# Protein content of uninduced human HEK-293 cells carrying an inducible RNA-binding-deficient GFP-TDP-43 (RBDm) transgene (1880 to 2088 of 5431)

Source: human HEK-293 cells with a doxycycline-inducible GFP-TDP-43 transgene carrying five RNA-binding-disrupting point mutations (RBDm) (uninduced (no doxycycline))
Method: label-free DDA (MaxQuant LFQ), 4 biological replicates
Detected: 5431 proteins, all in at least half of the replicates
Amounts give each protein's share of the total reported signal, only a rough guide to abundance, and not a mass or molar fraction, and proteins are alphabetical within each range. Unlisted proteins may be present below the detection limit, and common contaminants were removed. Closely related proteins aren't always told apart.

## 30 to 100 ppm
AAAS
AAR2
AASDHPPT
ACO1
ADD3
AKAP8
ALKBH5
AP2M1
ARFGAP1
ARHGEF2
ARIH1
ARPC5
ASH2L
ATP6V1C1
ATXN2
BAIAP2
BICD2
BPTF
BRD2
BTAF1
CARM1
CARS2
CASP8
CD2BP2
CD59
CDC27
CDC42BPA
CDK12
CELF2
CHMP4A
CHMP5
CKS2
CLASP1
CLASP2
CLPP
CLPTM1L
CNOT3
COIL
COX7A2
CPSF3
CPVL
CREB1
CRTAP
CTBP1
CTSB
CUL4A
CWC27
DDRGK1
DDX10
DIABLO
DLG1
DLGAP5
DNAJC3
ECHDC1
EIF2AK2
EIF2D
EMSY
FECH
FXN
GEMIN6
GNA11
GOLGA3
GORASP2
GSK3A
GTF2F1
GTF3C5
HAUS1
HEATR3
HMGA1
HNRNPH2
IGBP1
IGF2R
IPO11
IRF2BP1
LEMD3
LSS
LUC7L
LYPLA2
MAZ
MCFD2
MESD
MIPEP
MMUT
MPRIP
MRPL15
MRPL17
MRPL23
MRPL24
MRPL49
MRPS18B
MRPS2
MRPS6
MTAP
MTPAP
MTX1
MYO1D
NCAM1
NCLN
NDRG3
NDUFA2
NDUFA9
NDUFB10
NFS1
NOC4L
NOL10
NSD2
NTMT1
NUP35
NUP37
OGA
OGFOD1
PAIP1
PAIP2
PAK4
PALLD
PAPSS2
PC
PDCD2L
PEG10
PELO
PEX14
PKN1
PKP2
PLPBP
PLS1
PM20D2
PML
PMM2
POFUT1
POGLUT2
POGZ
POLD1
POLE
POLE3
POLR3A
POMP
POR
PPIE
PPP1CA
PPP1R2/PPP1R2B
PPP1R8
PPP2R5D
PRIM2
PRKAA1
PRP4K
PSMB3
PTRH2
QRICH1
RAB35
RABGGTA
RBBP9
RBM15
RBM22
RBM42
RCL1
REXO2
RFC5
RHEB
RLIG1
ROCK2
RPRD2
RRP9
SCAMP1
SDAD1
SEC24D
SERPINB6
SF3B5
SFSWAP
SGTB
SIN3A
SLU7
SMAP
SMARCD2
SMARCE1
SNRPF
SNX12
SPECC1
SRGAP2
SRSF4
STIM1
STRN
TCAF1
TERF2IP
TEX264
THUMPD3
TM9SF3
TNPO3
TP53
TRMT2A
TRMT61A
TTN
TXN2
UBLCP1
UBR5
UBR7
UFC1
UPF3B
UQCC2
URI1
VTA1
WAPL
WASHC2A/WASHC2C
WDR5
WDR70
WDR75
YRDC
ZMYM4
ZNF598
ZNF622